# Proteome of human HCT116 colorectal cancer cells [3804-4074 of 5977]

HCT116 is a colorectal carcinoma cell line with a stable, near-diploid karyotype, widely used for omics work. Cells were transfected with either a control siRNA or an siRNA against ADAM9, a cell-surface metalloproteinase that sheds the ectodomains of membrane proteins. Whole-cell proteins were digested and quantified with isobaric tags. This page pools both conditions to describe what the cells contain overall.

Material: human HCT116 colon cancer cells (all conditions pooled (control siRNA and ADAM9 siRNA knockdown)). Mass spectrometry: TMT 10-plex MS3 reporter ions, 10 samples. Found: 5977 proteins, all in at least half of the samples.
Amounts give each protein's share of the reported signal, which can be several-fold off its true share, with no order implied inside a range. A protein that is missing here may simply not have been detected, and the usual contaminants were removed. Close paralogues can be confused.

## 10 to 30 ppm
• ACSS2 (Acetyl-coenzyme A synthetase, cytoplasmic) [Q9NR19]
• BLOC1S3 (Biogenesis of lysosome-related organelles complex 1 subunit 3) [Q6QNY0]
• ELMO3 (Engulfment and cell motility protein 3) [Q96BJ8]
• FBXL12 (F-box/LRR-repeat protein 12) [Q9NXK8]
• FYCO1 (FYVE and coiled-coil domain-containing protein 1) [Q9BQS8]
• HEATR3 (HEAT repeat-containing protein 3) [Q7Z4Q2]
• KAT8 (Histone acetyltransferase KAT8) [Q9H7Z6]
• KHDC4 (KH homology domain-containing protein 4) [Q7Z7F0]
• METTL14 (N(6)-adenosine-methyltransferase non-catalytic subunit METTL14) [Q9HCE5]
• MTCH1 (Mitochondrial carrier homolog 1) [Q9NZJ7]
• NAA30 (N-alpha-acetyltransferase 30) [Q147X3]
• NSRP1 (Nuclear speckle splicing regulatory protein 1) [Q9H0G5]
• ORC4 (Origin recognition complex subunit 4) [O43929]
• PARD3 (Partitioning defective 3 homolog) [Q8TEW0]
• PDE6D (Retinal rod rhodopsin-sensitive cGMP 3',5'-cyclic phosphodiesterase subunit delta) [O43924]
• PHAX (Phosphorylated adapter RNA export protein) [Q9H814]
• PIP5K1A (Phosphatidylinositol 4-phosphate 5-kinase type-1 alpha) [Q99755]
• PKP2 (Plakophilin-2) [Q99959]
• PRKAR2B (cAMP-dependent protein kinase type II-beta regulatory subunit) [P31323]
• SRBD1 (S1 RNA-binding domain-containing protein 1) [Q8N5C6]
• SUN2 (SUN domain-containing protein 2) [Q9UH99]
• TFB2M (Dimethyladenosine transferase 2, mitochondrial) [Q9H5Q4]
• TPP1 (Tripeptidyl-peptidase 1) [O14773]
• TRAPPC8 (Trafficking protein particle complex subunit 8) [Q9Y2L5]
• TRIM16 (Tripartite motif-containing protein 16) [O95361]
• TUBGCP2 (Gamma-tubulin complex component 2) [Q9BSJ2]
• WASL (Actin nucleation-promoting factor WASL) [O00401]

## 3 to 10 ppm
• AAGAB (Alpha- and gamma-adaptin-binding protein p34) [Q6PD74]
• AASDHPPT (L-aminoadipate-semialdehyde dehydrogenase-phosphopantetheinyl transferase) [Q9NRN7]
• ABCC2 (ATP-binding cassette sub-family C member 2) [Q92887]
• ABT1 (Activator of basal transcription 1) [Q9ULW3]
• ACOX3 (Peroxisomal acyl-coenzyme A oxidase 3) [O15254]
• ADAM9 (Disintegrin and metalloproteinase domain-containing protein 9) [Q13443]
• AGPAT4 (1-acyl-sn-glycerol-3-phosphate acyltransferase delta) [Q9NRZ5]
• AKAP17A (A-kinase anchor protein 17A) [Q02040]
• ALDH16A1 (Aldehyde dehydrogenase family 16 member A1) [Q8IZ83]
• ANAPC4 (Anaphase-promoting complex subunit 4) [Q9UJX5]
• ANKLE2 (Ankyrin repeat and LEM domain-containing protein 2) [Q86XL3]
• APTX (Aprataxin) [Q7Z2E3]
• AREG (Amphiregulin) [P15514]
• ARFGEF2 (Brefeldin A-inhibited guanine nucleotide-exchange protein 2) [Q9Y6D5]
• ARHGAP5 (Rho GTPase-activating protein 5) [Q13017]
• ARHGEF11 (Rho guanine nucleotide exchange factor 11) [O15085]
• ARMC6 (Armadillo repeat-containing protein 6) [Q6NXE6]
• ATE1 (Arginyl-tRNA--protein transferase 1) [F5GXE4]
• ATF7IP (Activating transcription factor 7-interacting protein 1) [Q6VMQ6]
• ATP1A3 (Sodium/potassium-transporting ATPase subunit alpha-3) [P13637]
• ATP6AP2 (Renin receptor) [O75787]
• B7Z532 (60 kDa heat shock protein, mitochondrial)
• BCAP29 (B-cell receptor-associated protein 29) [Q9UHQ4]
• BET1L (BET1-like protein) [Q9NYM9]
• BORCS5 (BLOC-1-related complex subunit 5) [Q969J3]
• BRAP (BRCA1-associated protein) [Q7Z569]
• BRWD1 (Bromodomain and WD repeat-containing protein 1) [Q9NSI6]
• C1D (Nuclear nucleic acid-binding protein C1D) [Q13901]
• C7orf25 (UPF0415 protein C7orf25) [Q9BPX7]
• CALCOCO1 (Calcium-binding and coiled-coil domain-containing protein 1) [Q9P1Z2]
• CAMK1D (Calcium/calmodulin-dependent protein kinase type 1D) [Q8IU85]
• CBR4 (3-oxoacyl-[acyl-carrier-protein] reductase) [Q8N4T8]
• CCDC186 (Coiled-coil domain-containing protein 186) [Q7Z3E2]
• CDC37L1 (Hsp90 co-chaperone Cdc37-like 1) [Q7L3B6]
• CDKAL1 (Threonylcarbamoyladenosine tRNA methylthiotransferase) [Q5VV42]
• CERT1 (Ceramide transfer protein) [Q9Y5P4]
• CHD8 (Chromodomain-helicase-DNA-binding protein 8) [Q9HCK8]
• CIC (Protein capicua homolog) [Q96RK0]
• CLASP2 (CLIP-associating protein 1) [E7ERI8]
• CLK3 (Dual specificity protein kinase CLK3) [P49761]
• CNNM3 (Metal transporter CNNM3) [Q8NE01]
• COG6 (Conserved oligomeric Golgi complex subunit 6) [Q9Y2V7]
• CRAT (Carnitine O-acetyltransferase) [P43155]
• CRBN (Protein cereblon) [Q96SW2]
• CREB1 (Cyclic AMP-responsive element-binding protein 1) [P16220]
• CTC1 (CST complex subunit CTC1) [Q2NKJ3]
• CYP2S1 (Cytochrome P450 2S1) [Q96SQ9]
• DDX3Y (ATP-dependent RNA helicase DDX3Y) [O15523]
• DERL1 (Derlin-1) [Q9BUN8]
• DHX32 (Putative pre-mRNA-splicing factor ATP-dependent RNA helicase DHX32) [Q7L7V1]
• DHX36 (ATP-dependent DNA/RNA helicase DHX36) [Q9H2U1]
• DMAP1 (DNA methyltransferase 1-associated protein 1) [Q9NPF5]
• DNAJC10 (DnaJ homolog subfamily C member 10) [Q8IXB1]
• DNTTIP1 (Deoxynucleotidyltransferase terminal-interacting protein 1) [Q9H147]
• DOCK1 (Dedicator of cytokinesis protein 1) [Q14185]
• DOCK9 (Dedicator of cytokinesis protein 9) [Q9BZ29]
• DPH2 (2-(3-amino-3-carboxypropyl)histidine synthase subunit 2) [Q9BQC3]
• EIF4E2 (Eukaryotic translation initiation factor 4E type 2) [O60573]
• EMC4 (ER membrane protein complex subunit 4) [Q5J8M3]
• ENPP4 (Bis(5'-adenosyl)-triphosphatase ENPP4) [Q9Y6X5]
• EPS8L1 (Epidermal growth factor receptor kinase substrate 8-like protein 1) [Q8TE68]
• ERCC3 (General transcription and DNA repair factor IIH helicase/translocase subunit XPB) [P19447]
• ETNK1 (Ethanolamine kinase 1) [Q9HBU6]
• EXOC1 (Exocyst complex component 1) [Q9NV70]
• FAM133B/FAM133A (Protein FAM133B) [Q5BKY9]
• FAM177A1 (Protein FAM177A1) [Q8N128]
• FAM210A (Protein FAM210A) [Q96ND0]
• FAM83H (Protein FAM83H) [Q6ZRV2]
• FAM91A1 (Protein FAM91A1) [Q658Y4]
• FAS (Tumor necrosis factor receptor superfamily member 6) [P25445]
• FASTKD1 (FAST kinase domain-containing protein 1, mitochondrial) [Q53R41]
• FASTKD2 (FAST kinase domain-containing protein 2, mitochondrial) [Q9NYY8]
• FDX1 (Adrenodoxin, mitochondrial) [P10109]
• GABPB1 (GA-binding protein subunit beta-1) [Q06547]
• GALNT3 (Polypeptide N-acetylgalactosaminyltransferase 3) [Q14435]
• GDAP2 (Ganglioside-induced differentiation-associated protein 2) [Q9NXN4]
• GHDC (GH3 domain-containing protein) [Q8N2G8]
• GINS2 (DNA replication complex GINS protein PSF2) [Q9Y248]
• GLE1 (mRNA export factor GLE1) [Q53GS7]
• GMEB2 (Glucocorticoid modulatory element-binding protein 2) [Q9UKD1]
• GOLM2 (Protein GOLM2) [Q6P4E1]
• GTF2H2C/GTF2H2 (General transcription factor IIH subunit 2-like protein) [Q6P1K8]
• GTF2H4 (General transcription factor IIH subunit 4) [Q92759]
• HELZ2 (3'-5' exoribonuclease HELZ2) [Q9BYK8]
• HIP1 (Huntingtin-interacting protein 1) [O00291]
• HMCES (Abasic site processing protein HMCES) [Q96FZ2]
• HOOK3 (Protein Hook homolog 3) [Q86VS8]
• HSPG2 (Basement membrane-specific heparan sulfate proteoglycan core protein) [P98160]
• IBTK (Inhibitor of Bruton tyrosine kinase) [Q9P2D0]
• IKBKB (Inhibitor of nuclear factor kappa-B kinase subunit beta) [O14920]
• INTS5 (Integrator complex subunit 5) [Q6P9B9]
• INTS6 (Integrator complex subunit 6) [Q9UL03]
• IPO8 (Importin-8) [O15397]
• KATNA1 (Katanin p60 ATPase-containing subunit A1) [O75449]
• KDM5C (Lysine-specific demethylase 5C) [P41229]
• KIF15 (Kinesin-like protein KIF15) [Q9NS87]
• KIF1B (Kinesin-like protein KIF1B) [O60333]
• KIF3A (Kinesin-like protein KIF3A) [Q9Y496]
• KLHDC4 (Kelch domain-containing protein 4) [Q8TBB5]
• KNTC1 (Kinetochore-associated protein 1) [P50748]
• LARP6 (La-related protein 6) [Q9BRS8]
• LIG4 (DNA ligase 4) [P49917]
• LONP2 (Lon protease homolog 2, peroxisomal) [Q86WA8]
• LRRC42 (Leucine-rich repeat-containing protein 42) [Q9Y546]
• MAEA (E3 ubiquitin-protein transferase MAEA) [Q7L5Y9]
• MAFG (Transcription factor MafG) [O15525]
• MAGI1 (Membrane-associated guanylate kinase, WW and PDZ domain-containing protein 1) [Q96QZ7]
• MAN2A1 (Alpha-mannosidase 2) [Q16706]
• MAN2B1 (Lysosomal alpha-mannosidase) [O00754]
• MAOA (Amine oxidase [flavin-containing] A) [P21397]
• MAP3K20 (Mitogen-activated protein kinase kinase kinase 20) [Q9NYL2]
• MAP7 (Ensconsin) [Q14244]
• MAP7D1 (MAP7 domain-containing protein 1) [Q3KQU3]
• MCM3AP (Germinal-center associated nuclear protein) [O60318]
• MED13L (Mediator of RNA polymerase II transcription subunit 13-like) [Q71F56]
• MED15 (Mediator of RNA polymerase II transcription subunit 15) [Q96RN5]
• METTL15 (12S rRNA N(4)-cytidine methyltransferase METTL15) [A6NJ78]
• MICU2 (Calcium uptake protein 2, mitochondrial) [Q8IYU8]
• MID1 (E3 ubiquitin-protein ligase Midline-1) [O15344]
• MID1IP1 (Mid1-interacting protein 1) [Q9NPA3]
• MKLN1 (Muskelin) [Q9UL63]
• MLYCD (Malonyl-CoA decarboxylase, mitochondrial) [O95822]
• MMP24OS (Protein MMP24OS) [A0A0U1RRL7]
• MRGBP (MRG/MORF4L-binding protein) [Q9NV56]
• MRM1 (rRNA methyltransferase 1, mitochondrial) [Q6IN84]
• MRPL35 (Large ribosomal subunit protein bL35m) [Q9NZE8]
• MTERF3 (Transcription termination factor 3, mitochondrial) [Q96E29]
• MTMR6 (Phosphatidylinositol-3,5-bisphosphate 3-phosphatase MTMR6) [Q9Y217]
• MVK (Mevalonate kinase) [Q03426]
• NAA20 (N-alpha-acetyltransferase 20) [P61599]
• NADK (NAD kinase) [O95544]
• NDUFA3 (NADH dehydrogenase [ubiquinone] 1 alpha subcomplex subunit 3) [O95167]
• NFS1 (Cysteine desulfurase) [Q9Y697]
• NLRX1 (NLR family member X1) [Q86UT6]
• NME7 (Nucleoside diphosphate kinase homolog 7) [Q9Y5B8]
• NOTCH2 (Neurogenic locus notch homolog protein 2) [Q04721]
• NSUN6 (tRNA (cytosine(72)-C(5))-methyltransferase NSUN6) [Q8TEA1]
• NT5DC2 (5'-nucleotidase domain-containing protein 2) [Q9H857]
• NUB1 (NEDD8 ultimate buster 1) [Q9Y5A7]
• NUBPL (Iron-sulfur cluster transfer protein NUBPL) [Q8TB37]
• NUDT12 (NAD-capped RNA hydrolase NUDT12) [Q9BQG2]
• NUMB (Protein numb homolog) [P49757]
• OCRL (Inositol polyphosphate 5-phosphatase OCRL) [Q01968]
• ORMDL3/ORMDL1/ORMDL2 (ORM1-like protein 3) [Q8N138]
• PALM (Paralemmin-1) [O75781]
• PARL (Presenilin-associated rhomboid-like protein, mitochondrial) [Q9H300]
• PARP2 (Poly [ADP-ribose] polymerase 2) [Q9UGN5]
• PDXP (Chronophin) [Q96GD0]
• PINX1 (PIN2/TERF1-interacting telomerase inhibitor 1) [Q96BK5]
• PLCG1 (1-phosphatidylinositol 4,5-bisphosphate phosphodiesterase gamma-1) [P19174]
• PLOD2 (Procollagen-lysine,2-oxoglutarate 5-dioxygenase 2) [O00469]
• POFUT1 (GDP-fucose protein O-fucosyltransferase 1) [Q9H488]
• POLD2 (DNA polymerase delta subunit 2) [P49005]
• POLR2J (DNA-directed RNA polymerase II subunit RPB11-a) [P52435]
• POLR3C (DNA-directed RNA polymerase III subunit RPC3) [Q9BUI4]
• POLR3F (DNA-directed RNA polymerase III subunit RPC6) [Q9H1D9]
• POP4 (Ribonuclease P protein subunit p29) [O95707]
• PPM1F (Protein phosphatase 1F) [P49593]
• PPP6R1 (Serine/threonine-protein phosphatase 6 regulatory subunit 1) [Q9UPN7]
• PRAG1 (Inactive tyrosine-protein kinase PRAG1) [Q86YV5]
• PRKAA1 (5'-AMP-activated protein kinase catalytic subunit alpha-1) [Q13131]
• PRPF18 (Pre-mRNA-splicing factor 18) [Q99633]
• PRPF38B (Pre-mRNA-splicing factor 38B) [Q5VTL8]
• PRRC2B (Protein PRRC2B) [Q5JSZ5]
• PSTPIP2 (Proline-serine-threonine phosphatase-interacting protein 2) [Q9H939]
• PTPMT1 (Phosphatidylglycerophosphatase and protein-tyrosine phosphatase 1) [Q8WUK0]
• PYGO2 (Pygopus homolog 2) [Q9BRQ0]
• RAB11FIP5 (Rab11 family-interacting protein 5) [Q9BXF6]
• RBIS (Ribosomal biogenesis factor) [Q8N0T1]
• RBM23 (Probable RNA-binding protein 23) [Q86U06]
• RBMX2 (RNA-binding motif protein, X-linked 2) [Q9Y388]
• RHPN2/RHPN2P1 (Rhophilin-2) [Q8IUC4]
• RIPK2 (Receptor-interacting serine/threonine-protein kinase 2) [O43353]
• RNASEH2B (Ribonuclease H2 subunit B) [Q5TBB1]
• RNF220 (E3 ubiquitin-protein ligase RNF220) [Q5VTB9]
• RNF31 (E3 ubiquitin-protein ligase RNF31) [Q96EP0]
• RPS4Y2 (Small ribosomal subunit protein eS4, Y isoform 2) [Q8TD47]
• RREB1 (Ras-responsive element-binding protein 1) [Q92766]
• RRP36 (Ribosomal RNA processing protein 36 homolog) [Q96EU6]
• RTN4IP1 (NAD(P)H oxidoreductase RTN4IP1, mitochondrial) [Q8WWV3]
• SAMD4B (Protein Smaug homolog 2) [Q5PRF9]
• SCAF4 (SR-related and CTD-associated factor 4) [O95104]
• SDE2 (Splicing regulator SDE2) [Q6IQ49]
• SEC14L4/SEC14L6 (SEC14-like protein 4) [Q9UDX3]
• SETX (Probable helicase senataxin) [Q7Z333]
• SH3RF1 (E3 ubiquitin-protein ligase SH3RF1) [Q7Z6J0]
• SHANK2 (SH3 and multiple ankyrin repeat domains protein 2) [Q9UPX8]
• SHOC2 (Leucine-rich repeat protein SHOC-2) [Q9UQ13]
• SLC12A6 (Solute carrier family 12 member 6) [Q9UHW9]
• SLC19A1 (Reduced folate transporter) [P41440]
• SLC39A10 (Zinc transporter ZIP10) [Q9ULF5]
• SLC44A2 (Choline transporter-like protein 2) [Q8IWA5]
• SLU7 (Pre-mRNA-splicing factor SLU7) [O95391]
• SMAD3 (Mothers against decapentaplegic homolog 3) [P84022]
• SMC6 (Structural maintenance of chromosomes protein 6) [Q96SB8]
• SNAP29 (Synaptosomal-associated protein 29) [O95721]
• SNRNP27 (U4/U6.U5 small nuclear ribonucleoprotein 27 kDa protein) [Q8WVK2]
• SNX11 (Sorting nexin-11) [Q9Y5W9]
• SPC24 (Kinetochore protein Spc24) [Q8NBT2]
• SPTY2D1 (Protein SPT2 homolog) [Q68D10]
• SQLE (Squalene monooxygenase) [Q14534]
• STK11 (Serine/threonine-protein kinase STK11) [Q15831]
• SUOX (Sulfite oxidase, mitochondrial) [P51687]
• SYNE2 (Nesprin-2) [Q8WXH0]
• TADA1 (Transcriptional adapter 1) [Q96BN2]
• TAF1 (Transcription initiation factor TFIID subunit 1) [P21675]
• TBC1D2 (TBC1 domain family member 2A) [Q9BYX2]
• TDRD3 (Tudor domain-containing protein 3) [Q9H7E2]
• TDRD7 (Tudor domain-containing protein 7) [Q8NHU6]
• TMED1 (Transmembrane emp24 domain-containing protein 1) [Q13445]
• TMEM70 (Transmembrane protein 70, mitochondrial) [Q9BUB7]
• TNFRSF10A (Tumor necrosis factor receptor superfamily member 10A) [O00220]
• TNRC6B (Trinucleotide repeat-containing gene 6B protein) [Q9UPQ9]
• TOR1A (Torsin-1A) [O14656]
• TPRKB (EKC/KEOPS complex subunit TPRKB) [Q9Y3C4]
• TRAPPC11 (Trafficking protein particle complex subunit 11) [Q7Z392]
• TRIOBP (TRIO and F-actin-binding protein) [Q9H2D6]
• TRMT2A (tRNA (uracil-5-)-methyltransferase homolog A) [Q8IZ69]
• TRMU (Mitochondrial tRNA-specific 2-thiouridylase 1) [O75648]
• TTC38 (Tetratricopeptide repeat protein 38) [Q5R3I4]
• TTC5 (Tetratricopeptide repeat protein 5) [Q8N0Z6]
• TUBE1 (Tubulin epsilon chain) [Q9UJT0]
• TUT7 (Terminal uridylyltransferase 7) [Q5VYS8]
• TVP23B/TVP23C (Golgi apparatus membrane protein TVP23 homolog B) [Q9NYZ1]
• UBE2C (Ubiquitin-conjugating enzyme E2 C) [O00762]
• UBE2Q1 (Ubiquitin-conjugating enzyme E2 Q1) [Q7Z7E8]
• UBL7 (Ubiquitin-like protein 7) [Q96S82]
• USP16 (Ubiquitin carboxyl-terminal hydrolase 16) [Q9Y5T5]
• USP3 (Ubiquitin carboxyl-terminal hydrolase 3) [Q9Y6I4]
• VPS35L (VPS35 endosomal protein-sorting factor-like) [Q7Z3J2]
• VPS41 (Vacuolar protein sorting-associated protein 41 homolog) [P49754]
• VRK3 (Serine/threonine-protein kinase VRK3) [Q8IV63]
• WASHC5 (WASH complex subunit 5) [Q12768]
• WBP2 (WW domain-binding protein 2) [Q969T9]
• WDR48 (WD repeat-containing protein 48) [Q8TAF3]
• WFS1 (Wolframin) [O76024]
• YIPF4 (Protein YIPF4) [Q9BSR8]
• YOD1 (Ubiquitin thioesterase OTU1) [Q5VVQ6]
• ZBTB21 (Zinc finger and BTB domain-containing protein 21) [Q9ULJ3]
• ZBTB7B (Zinc finger and BTB domain-containing protein 7B) [O15156]
• ZC3H7B (Zinc finger CCCH domain-containing protein 7B) [Q9UGR2]
• ZKSCAN1 (Zinc finger protein with KRAB and SCAN domains 1) [P17029]
• ZMYM3 (Zinc finger MYM-type protein 3) [Q14202]
• ZNF385A (Zinc finger protein 385A) [Q96PM9]